## Nuclear distribution protein nudE-like 1 (NDEL1) in Sus scrofa [ENSSSCP00000020110.4]

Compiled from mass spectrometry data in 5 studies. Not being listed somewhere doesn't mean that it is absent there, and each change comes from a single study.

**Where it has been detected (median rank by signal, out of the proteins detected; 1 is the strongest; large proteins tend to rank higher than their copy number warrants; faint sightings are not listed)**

- ileal contents; #140 of 270 (1 study)
- caudate nucleus; #2600 of 5100 (1 study)
- cerebral cortex; #2500 of 4600 (1 study)
- longissimus dorsi muscle; #2900 of 5100 (1 study)
- endometrium; #3100 of 5100 (1 study)
- pancreas; #3800 of 6900 (1 study)

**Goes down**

- 6 months vs 0 months old, small-body Lijiang pigs — longissimus dorsi muscle of small-body Lijiang pigs — 1.5× (n=3)